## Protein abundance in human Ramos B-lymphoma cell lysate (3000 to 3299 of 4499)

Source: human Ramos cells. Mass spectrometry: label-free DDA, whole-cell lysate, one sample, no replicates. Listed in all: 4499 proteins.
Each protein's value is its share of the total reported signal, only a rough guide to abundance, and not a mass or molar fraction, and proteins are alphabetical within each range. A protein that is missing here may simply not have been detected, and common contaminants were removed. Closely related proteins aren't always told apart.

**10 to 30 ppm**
Gene,Name
ACADSB,"Short/branched chain specific acyl-CoA dehydrogenase, mitochondrial"
ACYP2,Acylphosphatase-2
AFDN,Afadin
AGFG2,Arf-GAP domain and FG repeat-containing protein 2
ALKBH2,DNA oxidative demethylase ALKBH2
ANKHD1,Ankyrin repeat and KH domain-containing protein 1
ANXA5,Annexin A5
ARAP1,"Arf-GAP with Rho-GAP domain, ANK repeat and PH domain-containing protein 1"
ARFGEF2,Brefeldin A-inhibited guanine nucleotide-exchange protein 2
ASCC3,Activating signal cointegrator 1 complex subunit 3
ATP2B1,Plasma membrane calcium-transporting ATPase 1
ATP6V1D,V-type proton ATPase subunit D
ATPAF1,ATP synthase mitochondrial F1 complex assembly factor 1
BAG4,BAG family molecular chaperone regulator 4
BRAT1,Integrator complex assembly factor BRAT1
C2orf49,Ashwin
CALCOCO2,Calcium-binding and coiled-coil domain-containing protein 2
CASP8,Caspase-8
CDCA2,Cell division cycle-associated protein 2
CDYL,Chromodomain Y-like protein
CEP170,Centrosomal protein of 170 kDa
CEP97,Centrosomal protein of 97 kDa
CHCHD1,Small ribosomal subunit protein mS37
CLK3,Dual specificity protein kinase CLK3
CRTAP,Cartilage-associated protein
DCTN5,Dynactin subunit 5
DHRS4,Dehydrogenase/reductase SDR family member 4
DNAAF10,Dynein axonemal assembly factor 10
DNAJC11,DnaJ homolog subfamily C member 11
DTD1,D-aminoacyl-tRNA deacylase 1
DUSP12,Dual specificity protein phosphatase 12
ECI1,"Enoyl-CoA delta isomerase 1, mitochondrial"
EEFSEC,Selenocysteine-specific elongation factor
EHMT1,Histone-lysine N-methyltransferase EHMT1
EIF4EBP2,Eukaryotic translation initiation factor 4E-binding protein 2
ETNK1,Ethanolamine kinase 1
FADS2,Acyl-CoA 6-desaturase
FANCD2,Fanconi anemia group D2 protein
FBXL18,F-box/LRR-repeat protein 18
FBXO3,F-box only protein 3
FDX1,"Adrenodoxin, mitochondrial"
FOXK2,Forkhead box protein K2
GBA1,Lysosomal acid glucosylceramidase
GINS1,DNA replication complex GINS protein PSF1
GIT1,ARF GTPase-activating protein GIT1
GRN,Progranulin
GTF3C1,General transcription factor 3C polypeptide 1
HDDC3,"Guanosine-3',5'-bis(diphosphate) 3'-pyrophosphohydrolase MESH1"
HLTF,Helicase-like transcription factor
HNRNPLL,Heterogeneous nuclear ribonucleoprotein L-like
HSD17B8,(3R)-3-hydroxyacyl-CoA dehydrogenase
HTATIP2,Protein HTATIP2
INTS11,Integrator complex subunit 11
IQGAP2,Ras GTPase-activating-like protein IQGAP2
IQSEC1,IQ motif and SEC7 domain-containing protein 1
IRF3,Interferon regulatory factor 3
ISCA2,"Iron-sulfur cluster assembly 2 homolog, mitochondrial"
IVNS1ABP,Influenza virus NS1A-binding protein
KATNA1,Katanin p60 ATPase-containing subunit A1
KATNB1,Katanin p80 WD40 repeat-containing subunit B1
KIF15,Kinesin-like protein KIF15
LENG8,Leukocyte receptor cluster member 8
LRCH1,Leucine-rich repeat and calponin homology domain-containing protein 1
MED20,Mediator of RNA polymerase II transcription subunit 20
MICAL3,[F-actin]-monooxygenase MICAL3
MORF4L1,Mortality factor 4-like protein 1
MPG,DNA-3-methyladenine glycosylase
MRPS18C,Small ribosomal subunit protein bS18m
MRPS24,Small ribosomal subunit protein uS3m
MRPS26,Small ribosomal subunit protein mS26
MTMR12,Myotubularin-related protein 12
MTX1,Metaxin-1
MZT2B,Mitotic-spindle organizing protein 2B
NCBP3,Nuclear cap-binding protein subunit 3
NDUFS5,NADH dehydrogenase [ubiquinone] iron-sulfur protein 5
NDUFS6,"NADH dehydrogenase [ubiquinone] iron-sulfur protein 6, mitochondrial"
NECAP2,Adaptin ear-binding coat-associated protein 2
NSMCE1,Non-structural maintenance of chromosomes element 1 homolog
ORC2,Origin recognition complex subunit 2
P3H1,Prolyl 3-hydroxylase 1
PCLAF,PCNA-associated factor
PDCD2,Programmed cell death protein 2
PEX14,Peroxisomal membrane protein PEX14
PIK3CG,"Phosphatidylinositol 4,5-bisphosphate 3-kinase catalytic subunit gamma isoform"
PLS1,Plastin-1
PNKP,Bifunctional polynucleotide phosphatase/kinase
POLQ,DNA polymerase theta
POLR1F,DNA-directed RNA polymerase I subunit RPA43
POU2F2,"POU domain, class 2, transcription factor 2"
PPCDC,Phosphopantothenoylcysteine decarboxylase
PPM1B,Protein phosphatase 1B
PPP1R12C,Protein phosphatase 1 regulatory subunit 12C
PRKD3,Serine/threonine-protein kinase D3
PTPN2,Tyrosine-protein phosphatase non-receptor type 2
RABEP2,Rab GTPase-binding effector protein 2
RAD1,Cell cycle checkpoint protein RAD1
RAD18,E3 ubiquitin-protein ligase RAD18
RANGRF,Ran guanine nucleotide release factor
RAPGEF6,Rap guanine nucleotide exchange factor 6
RBBP6,E3 ubiquitin-protein ligase RBBP6
RBBP9,Serine hydrolase RBBP9
RNF181,E3 ubiquitin-protein ligase RNF181
ROCK2,Rho-associated protein kinase 2
RRP15,RRP15-like protein
SAP30,Histone deacetylase complex subunit SAP30
SCOC,Short coiled-coil protein
SDHAF2,"Succinate dehydrogenase assembly factor 2, mitochondrial"
SIPA1,Signal-induced proliferation-associated protein 1
SLC16A1,Monocarboxylate transporter 1
SMN1,Survival motor neuron protein
SP1,Transcription factor Sp1
SRP19,Signal recognition particle 19 kDa protein
SSBP3,Single-stranded DNA-binding protein 3
STAG1,Cohesin subunit SA-1
STUB1,E3 ubiquitin-protein ligase CHIP
SUDS3,Sin3 histone deacetylase corepressor complex component SDS3
TACC1,Transforming acidic coiled-coil-containing protein 1
TAF9,Transcription initiation factor TFIID subunit 9
TMED5,Transmembrane emp24 domain-containing protein 5
TMX3,Protein disulfide-isomerase TMX3
TNFAIP8,Tumor necrosis factor alpha-induced protein 8
TRAPPC6A,Trafficking protein particle complex subunit 6A
TRRAP,Transformation/transcription domain-associated protein
TSTD1,Thiosulfate:glutathione sulfurtransferase
UBAP1,Ubiquitin-associated protein 1
UBQLN4,Ubiquilin-4
UQCC2,Ubiquinol-cytochrome c reductase complex assembly factor 2
WDR26,WD repeat-containing protein 26
YEATS4,YEATS domain-containing protein 4
YIPF3,Protein YIPF3
ZFAND1,AN1-type zinc finger protein 1
ZNF384,Zinc finger protein 384
ZNF830,Zinc finger protein 830
ZNHIT6,Box C/D snoRNA protein 1

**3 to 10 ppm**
Gene,Protein name
ABI3,ABI gene family member 3
ABRAXAS2,BRISC complex subunit Abraxas 2
ABT1,Activator of basal transcription 1
ACAD8,"Isobutyryl-CoA dehydrogenase, mitochondrial"
ACAP1,"Arf-GAP with coiled-coil, ANK repeat and PH domain-containing protein 1"
ACSF2,"Medium-chain acyl-CoA ligase ACSF2, mitochondrial"
ACSL5,Long-chain-fatty-acid--CoA ligase 5
AGO3,Protein argonaute-3
AKAP9,A-kinase anchor protein 9
ARFGAP3,ADP-ribosylation factor GTPase-activating protein 3
ARL6IP5,PRA1 family protein 3
ASCC2,Activating signal cointegrator 1 complex subunit 2
ATG5,Autophagy protein 5
ATP1A3,Sodium/potassium-transporting ATPase subunit alpha-3
AURKB,Aurora kinase B
BLOC1S6,Biogenesis of lysosome-related organelles complex 1 subunit 6
C11orf68,UPF0696 protein C11orf68
CARMIL1,F-actin-uncapping protein LRRC16A
CASP9,Caspase-9
CBX1,Chromobox protein homolog 1
CCDC88A,Girdin
CCNH,Cyclin-H
CCNT1,Cyclin-T1
CD19,B-lymphocyte antigen CD19
CDC23,Cell division cycle protein 23 homolog
CDK14,Cyclin-dependent kinase 14
CDK7,Cyclin-dependent kinase 7
CDKN2AIPNL,CDKN2AIP N-terminal-like protein
CENPF,Centromere protein F
CEP41,Centrosomal protein of 41 kDa
CERT1,Ceramide transfer protein
CETN2,Centrin-2
CHMP3,Charged multivesicular body protein 3
CHP1,Calcineurin B homologous protein 1
CNOT4,CCR4-NOT transcription complex subunit 4
CNOT6L,CCR4-NOT transcription complex subunit 6-like
COG3,Conserved oligomeric Golgi complex subunit 3
COMMD2,COMM domain-containing protein 2
COMMD8,COMM domain-containing protein 8
CORO2B,Coronin-2B
CRELD2,Protein disulfide isomerase CRELD2
CRYZL1,Quinone oxidoreductase-like protein 1
DPP7,Dipeptidyl peptidase 2
DUSP11,RNA/RNP complex-1-interacting phosphatase
EDRF1,Erythroid differentiation-related factor 1
EGLN1,Egl nine homolog 1
ELP4,Elongator complex protein 4
EML3,Echinoderm microtubule-associated protein-like 3
EYA3,Protein phosphatase EYA3
FAM114A2,Protein FAM114A2
FAM162A,Protein FAM162A
FAM91A1,Protein FAM91A1
FUCA1,Tissue alpha-L-fucosidase
GATD1,Glutamine amidotransferase-like class 1 domain-containing protein 1
GEMIN4,Gem-associated protein 4
GMIP,GEM-interacting protein
GTF3C5,General transcription factor 3C polypeptide 5
HECTD1,E3 ubiquitin-protein ligase HECTD1
IBA57,"Iron-sulfur cluster assembly factor IBA57, mitochondrial"
IFRD1,Interferon-related developmental regulator 1
IGF2BP2,Insulin-like growth factor 2 mRNA-binding protein 2
INTS9,Integrator complex subunit 9
IRGQ,Immunity-related GTPase family Q protein
ITGAL,Integrin alpha-L
KNSTRN,Small kinetochore-associated protein
LAMP1,Lysosome-associated membrane glycoprotein 1
LHPP,Phospholysine phosphohistidine inorganic pyrophosphate phosphatase
MAPK9,Mitogen-activated protein kinase 9
MARK2,Serine/threonine-protein kinase MARK2
MBD1,Methyl-CpG-binding domain protein 1
MED1,Mediator of RNA polymerase II transcription subunit 1
METTL26,Methyltransferase-like 26
MGST1,Microsomal glutathione S-transferase 1
MKLN1,Muskelin
MLH1,DNA mismatch repair protein Mlh1
MPHOSPH8,M-phase phosphoprotein 8
MRGBP,MRG/MORF4L-binding protein
MRPL35,Large ribosomal subunit protein bL35m
MTPAP,"Poly(A) RNA polymerase, mitochondrial"
MTRR,Methionine synthase reductase
MZT1,Mitotic-spindle organizing protein 1
NAPRT,Nicotinate phosphoribosyltransferase
NDUFAF3,NADH dehydrogenase [ubiquinone] 1 alpha subcomplex assembly factor 3
NDUFB1,NADH dehydrogenase [ubiquinone] 1 beta subcomplex subunit 1
NDUFB7,NADH dehydrogenase [ubiquinone] 1 beta subcomplex subunit 7
NEDD4,E3 ubiquitin-protein ligase NEDD4
NELFCD,Negative elongation factor C/D
NFATC1,"Nuclear factor of activated T-cells, cytoplasmic 1"
NOP14,Nucleolar protein 14
NR3C1,Glucocorticoid receptor
ORC4,Origin recognition complex subunit 4
ORC6,Origin recognition complex subunit 6
PAIP2,Polyadenylate-binding protein-interacting protein 2
PARP2,Poly [ADP-ribose] polymerase 2
PATL1,Protein PAT1 homolog 1
PCIF1,mRNA (2'-O-methyladenosine-N(6)-)-methyltransferase
PCM1,Pericentriolar material 1 protein
PDLIM7,PDZ and LIM domain protein 7
PLEKHF2,Pleckstrin homology domain-containing family F member 2
POGLUT1,Protein O-glucosyltransferase 1
POP4,Ribonuclease P protein subunit p29
PPM1F,Protein phosphatase 1F
PPP3CC,Serine/threonine-protein phosphatase 2B catalytic subunit gamma isoform
PRPF39,Pre-mRNA-processing factor 39
PTTG1,Securin
RAB4B,Ras-related protein Rab-4B
RAB8B,Ras-related protein Rab-8B
RABEPK,Rab9 effector protein with kelch motifs
RAD17,Cell cycle checkpoint protein RAD17
RARS2,"Probable arginine--tRNA ligase, mitochondrial"
RASA1,Ras GTPase-activating protein 1
RASAL1,RasGAP-activating-like protein 1
RBM5,RNA-binding protein 5
RMND5A,E3 ubiquitin-protein transferase RMND5A
RPIA,Ribose-5-phosphate isomerase
RPS6KB1,Ribosomal protein S6 kinase beta-1
RUNX1,Runt-related transcription factor 1
SAMD1,Sterile alpha motif domain-containing protein 1
SEC24B,Protein transport protein Sec24B
SEPHS2,"Selenide, water dikinase 2"
SH3GLB1,Endophilin-B1
SHKBP1,SH3KBP1-binding protein 1
SIRT1,NAD-dependent protein deacetylase sirtuin-1
SIRT5,"NAD-dependent protein deacylase sirtuin-5, mitochondrial"
SLC25A19,Mitochondrial thiamine pyrophosphate carrier
SLC39A14,Metal cation symporter ZIP14
SLC4A7,Sodium bicarbonate cotransporter 3
SMG9,Nonsense-mediated mRNA decay factor SMG9
SPEN,Msx2-interacting protein
SPN,Leukosialin
SRXN1,Sulfiredoxin-1
ST6GAL1,"Beta-galactoside alpha-2,6-sialyltransferase 1"
STAMBPL1,AMSH-like protease
STAP1,Signal-transducing adaptor protein 1
TAP1,Antigen peptide transporter 1
TBC1D22A,TBC1 domain family member 22A
TDP1,Tyrosyl-DNA phosphodiesterase 1
TIMELESS,Protein timeless homolog
TLK1,Serine/threonine-protein kinase tousled-like 1
TRAPPC2L,Trafficking protein particle complex subunit 2-like protein
TRIM22,E3 ubiquitin-protein ligase TRIM22
TRIM56,E3 ubiquitin-protein ligase TRIM56
TRIP12,E3 ubiquitin-protein ligase TRIP12
TRMT2A,tRNA (uracil-5-)-methyltransferase homolog A
TTC27,Tetratricopeptide repeat protein 27
TTK,Dual specificity protein kinase TTK
TUT1,Speckle targeted PIP5K1A-regulated poly(A) polymerase
UBE2H,Ubiquitin-conjugating enzyme E2 H
UBE4B,Ubiquitin conjugation factor E4 B
UBXN4,UBX domain-containing protein 4
URB1,Nucleolar pre-ribosomal-associated protein 1
USF1,Upstream stimulatory factor 1
UVRAG,UV radiation resistance-associated gene protein
VAC14,Protein VAC14 homolog
VAV2,Guanine nucleotide exchange factor VAV2
VPS33A,Vacuolar protein sorting-associated protein 33A
WASF1,Actin-binding protein WASF1
WBP4,WW domain-binding protein 4
WDR44,WD repeat-containing protein 44
WRAP53,Telomerase Cajal body protein 1
YTHDF1,YTH domain-containing family protein 1
ZC3H7B,Zinc finger CCCH domain-containing protein 7B
ZFP91,E3 ubiquitin-protein ligase ZFP91
ZMPSTE24,CAAX prenyl protease 1 homolog
ZNF148,Zinc finger protein 148
ZNHIT3,Zinc finger HIT domain-containing protein 3